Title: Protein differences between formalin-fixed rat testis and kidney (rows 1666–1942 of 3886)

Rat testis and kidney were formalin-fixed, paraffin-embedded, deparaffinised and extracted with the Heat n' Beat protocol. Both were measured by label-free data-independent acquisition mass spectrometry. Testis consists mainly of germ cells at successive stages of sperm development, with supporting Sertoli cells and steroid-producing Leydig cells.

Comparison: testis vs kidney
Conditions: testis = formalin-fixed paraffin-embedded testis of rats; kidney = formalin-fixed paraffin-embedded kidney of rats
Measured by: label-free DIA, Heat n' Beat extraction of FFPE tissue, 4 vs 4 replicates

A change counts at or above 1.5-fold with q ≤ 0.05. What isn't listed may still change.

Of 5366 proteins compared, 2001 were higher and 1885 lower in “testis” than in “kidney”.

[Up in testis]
Asf1a, Anti-silencing function 1A histone chaperone: 3.3x, 4/4 agree
Eri3, ERI1 exoribonuclease family member 3: 3.3x, 4/4 agree
Gatad2a, GATA zinc finger domain containing 2A: 3.3x, 4/4 agree
Limd2, LIM domain-containing protein 2: 3.3x, 4/4 agree
Trmt5, tRNA (guanine(37)-N1)-methyltransferase: 3.3x, 4/4 agree
Pdp1, [Pyruvate dehydrogenase [acetyl-transferring]]-phosphatase 1, mitochondrial: 3.3x, 4/4 agree
Atxn10, Ataxin-10: 3.3x, 4/4 agree
Smarca5, SWI/SNF related, matrix associated, actin dependent regulator of chromatin, subfamily a, member 5: 3.3x, 4/4 agree
Hacd3, Very-long-chain (3R)-3-hydroxyacyl-CoA dehydratase: 3.3x, 4/4 agree
Tbc1d15, TBC1 domain family, member 15: 3.3x, 4/4 agree
Abcf3, ATP-binding cassette sub-family F member 3: 3.3x, 4/4 agree
Rpa1, Replication protein A subunit: 3.2x, 4/4 agree
Prrc2a, Protein PRRC2A: 3.2x, 4/4 agree
Ccnk: 3.2x, 4/4 agree
Rbbp4: 3.2x, 4/4 agree
Rpia, Ribose-5-phosphate isomerase: 3.2x, 4/4 agree
Pip4p1, Type 1 phosphatidylinositol 4,5-bisphosphate 4-phosphatase: 3.2x, 4/4 agree
Npm1, Nucleophosmin: 3.2x, 4/4 agree
Cnbp, CCHC-type zinc finger nucleic acid binding protein: 3.2x, 4/4 agree
Abhd4, (Lyso)-N-acylphosphatidylethanolamine lipase: 3.2x, 4/4 agree
Tmod2, Tropomodulin-2: 3.2x, 2/2 agree
Pih1d1, PIH1 domain-containing protein 1: 3.2x, 4/4 agree
Mapre3, Microtubule-associated protein RP/EB family member 3: 3.2x, 4/4 agree
Pdcd4, Programmed cell death protein 4: 3.2x, 4/4 agree
Cyrib, CYFIP related Rac1 interactor B: 3.2x, 4/4 agree
Hnrnph3, Heterogeneous nuclear ribonucleoprotein H3: 3.2x, 4/4 agree
Map1lc3b, Microtubule-associated protein 1 light chain 3 beta: 3.2x, 4/4 agree
Aasdhppt, L-aminoadipate-semialdehyde dehydrogenase-phosphopantetheinyl transferase: 3.2x, 4/4 agree
Tmf1, TATA element modulatory factor 1: 3.2x, 4/4 agree
Ubr2, E3 ubiquitin-protein ligase: 3.2x, 4/4 agree
Wrnip1, ATPase WRNIP1: 3.2x, 4/4 agree
Cacybp, Calcyclin-binding protein: 3.2x, 4/4 agree
Ogdhl, 2-oxoglutarate dehydrogenase-like, mitochondrial: 3.2x, 4/4 agree
Sae1, SUMO-activating enzyme subunit 1: 3.2x, 4/4 agree
Ppp5c, Serine/threonine-protein phosphatase 5: 3.2x, 4/4 agree
Srsf5, Serine/arginine-rich splicing factor 5: 3.1x, 4/4 agree
Ubl7, Ubiquitin-like 7: 3.1x, 4/4 agree
Rpap3, RNA polymerase II-associated protein 3: 3.1x, 4/4 agree
Qki, KH domain-containing RNA-binding protein QKI: 3.1x, 4/4 agree
Mfap1al1, Microfibrillar-associated protein 1A like 1: 3.1x, 4/4 agree
Slain2, SLAIN motif family, member 2: 3.1x, 4/4 agree
Eif4e, Eukaryotic translation initiation factor 4E: 3.1x, 4/4 agree
Lztfl1, Leucine zipper transcription factor-like protein 1: 3.1x, 4/4 agree
Mapk3, Mitogen-activated protein kinase 3: 3.1x, 4/4 agree
Zwint, Outer kinetochore KNL1 complex subunit ZWINT: 3.1x, 4/4 agree
Kiaa2013: 3.1x, 4/4 agree
Dnpep, Aspartyl aminopeptidase: 3.1x, 4/4 agree
Ppme1, Protein phosphatase methylesterase 1: 3.1x, 4/4 agree
Mesd, LRP chaperone MESD: 3.1x, 4/4 agree
Eef1g, Elongation factor 1-gamma: 3.1x, 4/4 agree
Ran, GTP-binding nuclear protein Ran: 3.1x, 4/4 agree
Jam3, Junctional adhesion molecule C: 3.1x, 4/4 agree
Ppp1r8: 3.1x, 4/4 agree
Kpna3, Importin subunit alpha: 3.1x, 4/4 agree
Pold2, DNA polymerase delta subunit 2: 3.1x, 4/4 agree
Ppig, Peptidyl-prolyl cis-trans isomerase G: 3.1x, 4/4 agree
Mthfd1l, Monofunctional C1-tetrahydrofolate synthase, mitochondrial: 3.1x, 4/4 agree
Tbl1xr1, F-box-like/WD repeat-containing protein TBL1XR1: 3.1x, 3/3 agree
Ube2d2b, Ubiquitin-conjugating enzyme E2 D2B: 3.1x, 4/4 agree
Dnajc7, DnaJ homolog subfamily C member 7: 3.1x, 4/4 agree
Pdia3, Protein disulfide-isomerase A3: 3.1x, 4/4 agree
Kpnb1, Importin subunit beta-1: 3x, 4/4 agree
Ppil3, Peptidyl-prolyl cis-trans isomerase-like 3: 3x, 4/4 agree
Col5a2, Collagen type V alpha 2 chain: 3x, 4/4 agree
Rbx1, cullin-RING-type E3 NEDD8 transferase: 3x, 4/4 agree
Vapa, Vesicle-associated membrane protein-associated protein A: 3x, 4/4 agree
Tes, Testin: 3x, 4/4 agree
Rbmxl2: 3x, 4/4 agree
Ppp2r1b, Serine/threonine-protein phosphatase 2A 65 kDa regulatory subunit A beta isoform: 3x, 4/4 agree
Arglu1, Arginine and glutamate-rich protein 1: 3x, 4/4 agree
Cib1, Calcium and integrin-binding protein 1: 3x, 4/4 agree
Ankrd13a, Ankyrin repeat domain 13a: 3x, 4/4 agree
Larp1, La ribonucleoprotein 1, translational regulator: 3x, 4/4 agree
Safb, Scaffold attachment factor B: 3x, 4/4 agree
Eln, Elastin: 3x, 4/4 agree
Kifc3, Kinesin-like protein: 3x, 4/4 agree
Ppp4r2, Protein phosphatase 4, regulatory subunit 2: 3x, 4/4 agree
Zw10, Centromere/kinetochore protein zw10 homolog: 3x, 4/4 agree
Arhgef10, Rho guanine nucleotide exchange factor 10: 3x, 4/4 agree
Erlin1, Erlin-1: 3x, 4/4 agree
Lrrfip2, Leucine-rich repeat flightless-interacting protein 2: 3x, 4/4 agree
Zng1, Zinc-regulated GTPase metalloprotein activator 1: 3x, 4/4 agree
Dlgap4, Disks large-associated protein 4: 3x, 4/4 agree
Tra2a, Transformer 2 alpha: 3x, 4/4 agree
Zfp638, Zinc finger protein 638: 3x, 4/4 agree
Carhsp1, Calcium-regulated heat stable protein 1: 3x, 4/4 agree
Nploc4, Nuclear protein localization protein 4 homolog: 3x, 4/4 agree
Virma, Vir like m6A methyltransferase associated: 3x, 4/4 agree
Spryd7, SPRY domain-containing protein 7: 2.9x, 4/4 agree
Hmgcs1, Hydroxymethylglutaryl-CoA synthase, cytoplasmic: 2.9x, 4/4 agree
Derpc, Decreased expression in renal and prostate cancer protein: 2.9x, 4/4 agree
Armc6, Armadillo repeat containing 6: 2.9x, 4/4 agree
Polr1d, DNA-directed RNA polymerases I and III subunit RPAC2: 2.9x, 4/4 agree
Chchd6, MICOS complex subunit Mic25: 2.9x, 4/4 agree
ENSRNOG00000065543, Histidine kinase/HSP90-like ATPase domain-containing protein: 2.9x, 4/4 agree
Ssrp1, FACT complex subunit SSRP1: 2.9x, 4/4 agree
Tmod1, Tropomodulin-1: 2.9x, 4/4 agree
Ankrd28, Serine/threonine-protein phosphatase 6 regulatory ankyrin repeat subunit A: 2.9x, 4/4 agree
Hnrnpll, Heterogeneous nuclear ribonucleoprotein L-like: 2.9x, 4/4 agree
Ints14, Integrator complex subunit 14: 2.9x, 4/4 agree
Stk39, STE20/SPS1-related proline-alanine-rich protein kinase: 2.9x, 4/4 agree
Tbc1d5, TBC1 domain family member 5: 2.9x, 4/4 agree
Ranbp3, RAN binding protein 3: 2.9x, 4/4 agree
Uba2, SUMO-activating enzyme subunit 2: 2.9x, 4/4 agree
Uba3, NEDD8-activating enzyme E1 catalytic subunit: 2.9x, 4/4 agree
Dym, Dymeclin: 2.9x, 4/4 agree
Rassf2, Ras association domain-containing protein 2: 2.9x, 4/4 agree
Nectin2, Nectin cell adhesion molecule 2: 2.9x, 4/4 agree
Ccdc115, Vacuolar ATPase assembly protein VMA22: 2.9x, 4/4 agree
Spats2, Spermatogenesis associated, serine-rich 2: 2.9x, 4/4 agree
Gab1, GRB2-associated binding protein 1: 2.9x, 4/4 agree
Clns1a, Methylosome subunit pICln: 2.9x, 4/4 agree
Nucb2, Nucleobindin-2: 2.9x, 4/4 agree
Pacs2, Phosphofurin acidic cluster sorting protein 2: 2.9x, 4/4 agree
Cdk13, Cyclin-dependent kinase 13: 2.9x, 4/4 agree
Manf, Mesencephalic astrocyte-derived neurotrophic factor: 2.9x, 4/4 agree
Smim26, Small integral membrane protein 26: 2.9x, 4/4 agree
Pdia4, Protein disulfide-isomerase A4: 2.8x, 4/4 agree
Cct6a, T-complex protein 1 subunit zeta: 2.8x, 4/4 agree
Rbm4b, RNA-binding protein 4B: 2.8x, 4/4 agree
Ckap5, Cytoskeleton-associated protein 5: 2.8x, 4/4 agree
Gtpbp4: 2.8x, 4/4 agree
Ubac2, Ubiquitin-associated domain-containing protein 2: 2.8x, 4/4 agree
Chmp2b, Charged multivesicular body protein 2B: 2.8x, 4/4 agree
Ilf2, Interleukin enhancer-binding factor 2: 2.8x, 4/4 agree
Bltp3b, Bridge-like lipid transfer protein family member 3B: 2.8x, 4/4 agree
Sec23ip, SEC23-interacting protein: 2.8x, 4/4 agree
Ecpas, Proteasome adapter and scaffold protein ECM29: 2.8x, 4/4 agree
Tusc1, Tumor suppressor candidate 1: 2.8x, 4/4 agree
Cavin3, Caveolae-associated protein 3: 2.8x, 4/4 agree
Mphosph8, M-phase phosphoprotein 8: 2.8x, 4/4 agree
Tdrp, Testis development-related protein: 2.8x, 4/4 agree
Khdrbs1, KH domain-containing, RNA-binding, signal transduction-associated protein 1: 2.8x, 4/4 agree
Hspbp1, Hsp70-binding protein 1: 2.8x, 4/4 agree
Stip1, Stress-induced-phosphoprotein 1: 2.8x, 4/4 agree
Bop1, Ribosome biogenesis protein BOP1: 2.8x, 4/4 agree
Med8, Mediator of RNA polymerase II transcription subunit 8: 2.8x, 4/4 agree
Fdps, Farnesyl pyrophosphate synthase: 2.8x, 4/4 agree
Dop1a, DOP1 leucine zipper like protein A: 2.8x, 4/4 agree

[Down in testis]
Hexb, Beta-hexosaminidase subunit beta: 4.2x, 4/4 agree
Plekhf2, Pleckstrin homology domain-containing family F member 2: 4.2x, 4/4 agree
Gsta2, Glutathione S-transferase alpha-2: 4.2x, 4/4 agree
Gstt1, Glutathione S-transferase theta-1: 4.2x, 4/4 agree
Slc29a3, Equilibrative nucleoside transporter 3: 4.2x, 2/2 agree
Esd, S-formylglutathione hydrolase: 4.2x, 4/4 agree
Ccdc6, Coiled-coil domain containing 6: 4.2x, 4/4 agree
Ndufv1, NADH dehydrogenase [ubiquinone] flavoprotein 1, mitochondrial: 4.2x, 4/4 agree
Glyctk, Glycerate kinase: 4.2x, 4/4 agree
Ctnna1, Catenin alpha-1: 4.1x, 4/4 agree
Ppif, Peptidyl-prolyl cis-trans isomerase F, mitochondrial: 4.1x, 2/2 agree
C1qb, Complement C1q subcomponent subunit B: 4.1x, 2/2 agree
RT1-Db1, Rano class II histocompatibility antigen, D-1 beta chain: 4.1x, 4/4 agree
Ctnnb1, Catenin beta 1: 4.1x, 4/4 agree
Snap23, Synaptosomal-associated protein 23: 4.1x, 4/4 agree
Flot2, Flotillin-2: 4.1x, 4/4 agree
Ndufv2, NADH dehydrogenase [ubiquinone] flavoprotein 2, mitochondrial: 4.1x, 4/4 agree
Flnb, Filamin B: 4.1x, 4/4 agree
Taldo1, Transaldolase: 4.1x, 4/4 agree
Ap3s2, Adaptor related protein complex 3 subunit sigma 2: 4.1x, 4/4 agree
Rhpn1, Rhophilin, Rho GTPase binding protein 1: 4.1x, 4/4 agree
AABR07028748.1, glyceraldehyde-3-phosphate dehydrogenase (phosphorylating): 4x, 4/4 agree
Lin7c, Protein lin-7 homolog C: 4x, 4/4 agree
Snx12, Sorting nexin 12: 4x, 4/4 agree
Gnai1, Guanine nucleotide-binding protein G(i) subunit alpha-1: 4x, 4/4 agree
Fermt3, FERM domain containing kindlin 3: 4x, 4/4 agree
Rdx, Radixin: 4x, 4/4 agree
Nme3, Nucleoside diphosphate kinase: 4x, 4/4 agree
Ndufb6, NADH dehydrogenase [ubiquinone] 1 beta subcomplex subunit 6: 4x, 4/4 agree
Decr1, 2,4-dienoyl-CoA reductase [(3E)-enoyl-CoA-producing], mitochondrial: 4x, 4/4 agree
Mthfd1, C-1-tetrahydrofolate synthase, cytoplasmic: 4x, 4/4 agree
Sirt3, Sirtuin 3: 4x, 4/4 agree
Txn, Thioredoxin: 4x, 4/4 agree
Sptan1, Spectrin alpha chain, non-erythrocytic 1: 4x, 4/4 agree
Ndufb10, NADH dehydrogenase [ubiquinone] 1 beta subcomplex subunit 10: 4x, 4/4 agree
Pnpt1, polyribonucleotide nucleotidyltransferase: 3.9x, 4/4 agree
Nr2f2, COUP transcription factor 2: 3.9x, 2/2 agree
Taco1, Translational activator of cytochrome c oxidase 1: 3.9x, 4/4 agree
Abcb1a: 3.9x, 4/4 agree
Xdh, Xanthine dehydrogenase/oxidase: 3.9x, 4/4 agree
Apoa4, Apolipoprotein A-IV: 3.9x, 4/4 agree
Shpk: 3.9x, 4/4 agree
Ppox, Amine oxidase: 3.9x, 4/4 agree
Abhd11, sn-1-specific diacylglycerol lipase ABHD11: 3.9x, 4/4 agree
Tkt, Transketolase: 3.9x, 4/4 agree
Crocc, Ciliary rootlet coiled-coil, rootletin: 3.9x, 4/4 agree
Bckdk, Branched-chain alpha-ketoacid dehydrogenase kinase: 3.9x, 4/4 agree
Rab23, Ras-related protein Rab-23: 3.9x, 4/4 agree
Rnaset2-ps1: 3.9x, 4/4 agree
Ndufb3, NADH dehydrogenase [ubiquinone] 1 beta subcomplex subunit 3: 3.9x, 4/4 agree
Ddx19b, RNA helicase: 3.9x, 4/4 agree
Pgk1, Phosphoglycerate kinase 1: 3.9x, 4/4 agree
Slc25a4, ADP/ATP translocase 1: 3.9x, 4/4 agree
Commd8, COMM domain containing 8: 3.9x, 2/2 agree
Lcp1: 3.9x, 4/4 agree
Inpp1: 3.9x, 4/4 agree
Hexa, Beta-hexosaminidase subunit alpha: 3.9x, 4/4 agree
Ak3, GTP:AMP phosphotransferase AK3, mitochondrial: 3.8x, 4/4 agree
Apool: 3.8x, 4/4 agree
Apoa2, Apolipoprotein A-II: 3.8x, 4/4 agree
Gnaq: 3.8x, 4/4 agree
C1qbp, Complement component 1 Q subcomponent-binding protein, mitochondrial: 3.8x, 4/4 agree
Ndufaf4, NADH dehydrogenase [ubiquinone] 1 alpha subcomplex assembly factor 4: 3.8x, 4/4 agree
Sptbn1, Spectrin beta chain: 3.8x, 4/4 agree
Acox2, Acyl-coenzyme A oxidase: 3.8x, 2/2 agree
Lasp1, LIM and SH3 domain protein 1: 3.8x, 4/4 agree
P56571, ES1 protein homolog, mitochondrial: 3.8x, 4/4 agree
Idh3g: 3.8x, 4/4 agree
Sntb2, Beta-2-syntrophin: 3.8x, 4/4 agree
Hdhd3: 3.8x, 4/4 agree
Asph, Aspartate-beta-hydroxylase: 3.8x, 4/4 agree
Txn2, Thioredoxin, mitochondrial: 3.8x, 4/4 agree
Hspa12b, Heat shock protein family A (Hsp70) member 12B: 3.8x, 4/4 agree
Clybl, Citramalyl-CoA lyase, mitochondrial: 3.8x, 4/4 agree
Hspg2, Basement membrane-specific heparan sulfate proteoglycan core protein: 3.8x, 4/4 agree
Ifi35: 3.8x, 3/3 agree
Cdk18, Cyclin-dependent kinase 18: 3.8x, 4/4 agree
Arpc1b, Actin-related protein 2/3 complex subunit 1B: 3.7x, 4/4 agree
H1-4, Histone H1.4: 3.7x, 4/4 agree
Arrb1, Beta-arrestin-1: 3.7x, 4/4 agree
Oxsm, 3-oxoacyl-[acyl-carrier-protein] synthase, mitochondrial: 3.7x, 4/4 agree
Parp3, Poly [ADP-ribose] polymerase: 3.7x, 4/4 agree
Cdh6, Cadherin-6: 3.7x, 4/4 agree
Q642A4, UPF0598 protein C8orf82 homolog: 3.7x, 4/4 agree
Vwa8, von Willebrand factor A domain-containing protein 8: 3.7x, 4/4 agree
Ctsl, Procathepsin L: 3.7x, 4/4 agree
Mospd2, Motile sperm domain-containing protein 2: 3.7x, 4/4 agree
Dnajb12, DnaJ heat shock protein family (Hsp40) member B12: 3.7x, 4/4 agree
Folr1, Folate receptor alpha: 3.7x, 2/2 agree
Ppcs, Phosphopantothenate--cysteine ligase: 3.7x, 4/4 agree
Slfn5, Schlafen family member 5: 3.7x, 4/4 agree
Ugt1a6: 3.7x, 4/4 agree
Lrpap1, Alpha-2-macroglobulin receptor-associated protein: 3.7x, 4/4 agree
Myh9: 3.7x, 4/4 agree
Pgrmc1, Membrane-associated progesterone receptor component 1: 3.7x, 4/4 agree
Lias, Lipoyl synthase, mitochondrial: 3.6x, 4/4 agree
Naga, Alpha-N-acetylgalactosaminidase: 3.6x, 4/4 agree
H4f3, H1.3 linker histone, cluster member: 3.6x, 4/4 agree
Mapre2, Microtubule-associated protein RP/EB family member 2: 3.6x, 4/4 agree
Ggcx, Vitamin K-dependent gamma-carboxylase: 3.6x, 4/4 agree
Pgm1: 3.6x, 4/4 agree
Ehd4, EH-domain containing 4: 3.6x, 4/4 agree
Cst3, Cystatin-C: 3.6x, 4/4 agree
Rgs12, Regulator of G-protein signaling 12: 3.6x, 4/4 agree
Ndufb1, NADH dehydrogenase [ubiquinone] 1 beta subcomplex subunit 1: 3.6x, 4/4 agree
Eng, Endoglin: 3.6x, 4/4 agree
Eci2, Enoyl-CoA delta isomerase 2: 3.6x, 4/4 agree
Acot8, Acyl-coenzyme A thioesterase 8: 3.6x, 4/4 agree
Olfml1, Olfactomedin-like protein 1: 3.6x, 4/4 agree
Atp6v1h: 3.6x, 4/4 agree
Pcdh1, Protocadherin 1: 3.6x, 3/3 agree
Rab37, small monomeric GTPase: 3.6x, 3/3 agree
Prkaa1, 5'-AMP-activated protein kinase catalytic subunit alpha-1: 3.6x, 4/4 agree
Larp4b, La ribonucleoprotein 4B: 3.5x, 4/4 agree
Gnas, Guanine nucleotide-binding protein G(s) subunit alpha isoforms short: 3.5x, 4/4 agree
Vamp7, Vesicle-associated membrane protein 7: 3.5x, 4/4 agree
Myo1d, Unconventional myosin-Id: 3.5x, 4/4 agree
Gucy1b1, Guanylate cyclase soluble subunit beta-1: 3.5x, 4/4 agree
Dusp3, Dual specificity protein phosphatase: 3.5x, 4/4 agree
Stat1, Signal transducer and activator of transcription: 3.5x, 4/4 agree
Prdx3, Thioredoxin-dependent peroxide reductase, mitochondrial: 3.5x, 4/4 agree
Fn1, Fibronectin: 3.5x, 4/4 agree
Myl12a: 3.5x, 4/4 agree
Ckap4, Cytoskeleton-associated protein 4: 3.5x, 4/4 agree
Iah1, Isoamyl acetate-hydrolyzing esterase 1 homolog: 3.5x, 4/4 agree
RT1-Bb: 3.5x, 3/3 agree
Ctnna2, Catenin alpha-2: 3.5x, 4/4 agree
Tpcn1, Two pore calcium channel protein 1: 3.5x, 4/4 agree
Commd1, COMM domain-containing protein 1: 3.5x, 4/4 agree
Hspe1, 10 kDa heat shock protein, mitochondrial: 3.5x, 4/4 agree
Inpp1, Inositol polyphosphate 1-phosphatase: 3.5x, 4/4 agree
Tymp: 3.5x, 3/3 agree
Plcb1, 1-phosphatidylinositol 4,5-bisphosphate phosphodiesterase beta-1: 3.5x, 4/4 agree
As3mt, Arsenite methyltransferase: 3.5x, 4/4 agree
Zbtb20: 3.5x, 4/4 agree
Mmgt1, ER membrane protein complex subunit 5: 3.5x, 2/2 agree
Sod2, Superoxide dismutase [Mn], mitochondrial: 3.4x, 4/4 agree
Mtx3: 3.4x, 4/4 agree